# Homo sapiens SLC19A2 Thiamine transporter 1

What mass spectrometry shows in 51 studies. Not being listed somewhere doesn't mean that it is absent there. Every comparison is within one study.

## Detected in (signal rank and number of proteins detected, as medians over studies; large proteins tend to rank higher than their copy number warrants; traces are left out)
• NCI-H660 cells | rank 4400 of 9500 (1 study)
• LNCaP cells | rank 3900 of 6400 (2 studies, 2100 to 5700)
• HT-29 cells | rank 4300 of 7500 (1 study)
• Ewing sarcoma cells | rank 4300 of 7300 (1 study)
• HepG2 cells | rank 4900 of 8200 (3 studies, 3500 to 6400)
• SK-N-BE(2) cells | rank 5200 of 7600 (1 study)
• MCF-7 cells | rank 5400 of 8000 (3 studies, 4600 to 6200)
• induced pluripotent stem cells | rank 5900 of 8700 (2 studies, 5200 to 6500)
• Huh7 cells | rank 6800 of 11000 (1 study)
• SK-MEL-28 cells | rank 6900 of 11000 (1 study)
• prostate cancer cells | rank 6700 of 9600 (1 study)

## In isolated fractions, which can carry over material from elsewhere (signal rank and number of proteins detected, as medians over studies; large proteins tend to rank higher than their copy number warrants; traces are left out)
• IMR-5 cells, plasma membrane | rank 1000 of 4500 (1 study)
• NGP cells, plasma membrane | rank 1300 of 5500 (1 study)
• A549 cells, early endosomes (Homo sapiens with Influenza A virus) | rank 1700 of 7400 (1 study)
• A549 cells, late endosomes (Homo sapiens with Influenza A virus) | rank 1800 of 7200 (1 study)

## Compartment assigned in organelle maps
• endoplasmic reticulum, including peroxisome (UniProt gives cell membrane) | U251 cells
• plasma membrane | HEK293 cells

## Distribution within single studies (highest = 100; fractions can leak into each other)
• LCC2 cells 100, BT-549 cells 45, HCC1187 cells 37, HCC1569 cells 37, down to SK-BR-3 cells 31
• HCC1419 cells 100, MCF7 cells 81, CAL-51 cells 64, SUM149PT cells 48, down to MDA-MB-157 cells 29
• TANOUE cells 100, MOLT-16 cells 94, MOLT-4 cells 91, 697 cells 85, down to REH cells 14

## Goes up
• 22Rv1 prostate cancer cells vs benign RWPE-1 cells, both in MEM [human 22Rv1 prostate cancer cells vs human RWPE-1 benign prostate epithelial cells]: 2.8-fold (n=3)
• 3D culture vs 2D adherent culture, control shGFP cells [human A673 Ewing sarcoma cells]: 1.4-fold (n=3)
• embryoid body differentiation vs undifferentiated stem cells [embryoid bodies differentiated from human HS980 embryonic stem cells vs human HS980 embryonic stem cells]: 1.5-fold (n=3)
• hypoxia (1% O2, 1 week) vs normoxia (21% O2) [human HEK293 wild-type cells]: 1.8-fold (n=3)
• LYSET knockout vs wild type [lysosomes purified from human HEK293T cells]: 9.6-fold (n=3)
• ATP6V1E1 knockdown vs non-targeting control [lysosomes isolated by Lyso-IP from human K562 CRISPRi cells (total lysosomal extract)]: 1.4-fold (n=3)
• LNCaP prostate cancer cells vs benign RWPE-1 cells, both in MEM [human LNCaP prostate cancer cells vs human RWPE-1 benign prostate epithelial cells]: 4-fold (n=3)
• tamoxifen-resistant (TAMR) vs parental, both serum-starved and unstimulated [human MCF7 breast cancer cells]: 1.7-fold (n=3)
• WEHI-092 (10 µM, 24 h) vs DMSO [human MDA-MB-231 breast cancer cells]: 1.6-fold (n=5)
• WEHI-092 (24 h) vs DMSO [human MDA-MB-231 breast cancer cells]: 1.6-fold (n=5)
• EZH2 inhibitor vs DMSO [human OCI-Ly8 diffuse large B cell lymphoma cells]: 1.5-fold (n=4)
• differentiation for 10 days vs undifferentiated, wild type [human SH-SY5Y neuroblastoma cells]: 1.7-fold (n=3)

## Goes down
• ITM2B knockdown vs control [migrasomes purified from human 786-O renal carcinoma cells]: 2.9-fold (n=3)
• cortical organoids (IDMA medium) vs undifferentiated iPSCs [10-week cortical organoids differentiated from human induced pluripotent stem cells vs human induced pluripotent stem cells (UCLiOO017-A-1 line)]: quantified only in iPSC (n=3)
• HBO1 overexpression vs empty vector [human HEK293T cells]: quantified only in vector control (n=3)
• induced hepatocytes vs iPSCs, both control [induced hepatocytes differentiated from human iPSCs in culture vs human induced pluripotent stem cells]: quantified only in iPSC control (n=5)
• day 1 vs day 0 of neuronal differentiation [H9 human embryonic stem cells differentiating into induced neurons by NGN2 induction]: 1.9-fold (n=2)
• day 2 vs day 0 of neuronal differentiation [H9 human embryonic stem cells differentiating into induced neurons by NGN2 induction]: 1.8-fold (n=2)
• day 4 vs day 0 of neuronal differentiation [H9 human embryonic stem cells differentiating into induced neurons by NGN2 induction]: 7-fold (n=2)
• day 6 vs day 0 of neuronal differentiation [H9 human embryonic stem cells differentiating into induced neurons by NGN2 induction]: 8.7-fold (n=2); this study has 3 more such comparisons
• iPSC-derived endothelial cells (day 21) vs undifferentiated iPSCs [human iPSC-derived endothelial cells vs human induced pluripotent stem cells]: 3.2-fold (n=3)
• day 3 of neuronal differentiation vs undifferentiated iPSCs [human KOLF2.1J iPSCs differentiated into neurons in culture]: 2.1-fold (n=5)
• day 7 of neuronal differentiation vs undifferentiated iPSCs [human KOLF2.1J iPSCs differentiated into neurons in culture]: 2-fold (n=5)
• chronic BRAF-inhibitor resistant vs parental, both DMSO-treated [human K029A melanoma cells]: 6.3-fold (n=3)
• 10 nM R1881 vs ethanol vehicle [human LNCaP cells grown in charcoal-stripped serum medium]: 2.1-fold (n=3)
• CL1-5 cell line vs CL1-0 cell line [membrane proteins from human lung adenocarcinoma cell lines]: quantified only in CL1-0 (n=3)
• long-term estrogen-deprived (LTED) vs parental, both serum-starved and unstimulated [human MCF7 breast cancer cells]: 4.5-fold (n=3)
• long-term estrogen-deprived (LTED) cells in their own estrogen-free medium vs parental cells in normal medium [human MCF7 breast cancer cells]: 2.2-fold (n=3)
• tamoxifen-resistant (TAMR) cells with 4-hydroxytamoxifen vs parental cells in normal medium [human MCF7 breast cancer cells]: 2.3-fold (n=3)
• long-term estrogen deprivation vs parental regular medium [human MCF7 breast cancer cells]: 2.6-fold (n=3)
• doxycycline-induced CDS2 knockout vs DMSO vehicle [human OMM2.5 uveal melanoma cells expressing Cas9 with a doxycycline-inducible CDS2 sgRNA]: 1.5-fold (n=3)
• RMC-7977 (168 h) vs DMSO [human PANC-1 pancreatic cancer cells]: 1.8-fold (n=3)
• 5 uM brequinar (24 h) vs DMSO [human PaTu-8988T pancreatic cancer cells]: 1.3-fold (n=3)

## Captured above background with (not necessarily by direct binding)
• wild-type KRAS PhastID pull-down vs no-bait control [PhastID proximity-labeling streptavidin pull-downs from human A549 cells]: quantified only in KRAS WT bait (n=3)
• KRAS G12C PhastID pull-down vs no-bait control [PhastID proximity-labeling streptavidin pull-downs from human A549 cells]: quantified only in KRAS G12C bait (n=3)
• anti-PD-L1 proximity biotinylation pull-down vs IgG1 isotype control [streptavidin pull-downs of surface proximity-biotinylated proteins from human BLM melanoma cells]: 4.5-fold (n=3)
• FLAG-ACAD11 pull-down vs empty vector control pull-down [anti-FLAG pull-downs from human HEK293 cells]: 6.2-fold (n=5)
• SLC6A8 wild-type pull-down vs GFP alone [Strep-Tactin pull-downs from human HEK293 Jump-In cells expressing Strep-HA tagged bait]: quantified only in SLC6A8 WT (n=2)
• FAM134C homodimer pull-down vs Venus fragments alone [anti-GFP pull-downs from human HEK293T cells transiently expressing split-Venus fragments]: quantified only in FAM134C homodimer (n=3)
• FAM134B BiCAP pull-down vs control vector pull-down [anti-GFP BiCAP pull-downs from human HEK293T cells co-expressing V1 and V2 constructs]: quantified only in FAM134B (n=3)
• FAM134B BiCAP pull-down vs control vector pull-down, both with Torin 1 [anti-GFP BiCAP pull-downs from human HEK293T cells co-expressing V1 and V2 constructs]: quantified only in FAM134B Torin (n=3)
• endosome APEX2 (2xFYVE) vs cytosolic APEX2 (NES) [streptavidin pull-downs of APEX2-biotinylated proteins from human HEK293T cells]: 39-fold (n=3)
• lysosomal APEX2 (LAMP1) vs cytosolic APEX2 (NES) [streptavidin pull-downs of APEX2-biotinylated proteins from human HEK293T cells]: 15-fold (n=3)
• FLAG-USP19 pull-down vs FLAG-MXRA8 pull-down [anti-FLAG pull-downs from human HEK293T cells]: quantified only in USP19 bait (n=4)
• PRICKLE3 miniTurboID vs miniTurboID alone [streptavidin pull-downs of biotinylated proteins from human HEK293 T-REx cells expressing miniTurboID-V5]: 3.2-fold (n=5)

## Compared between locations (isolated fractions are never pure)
• 100,000 g pellet vs 10,000 g pellet [extracellular vesicles from conditioned medium of human Jurkat cells]: 1.9-fold higher (n=3)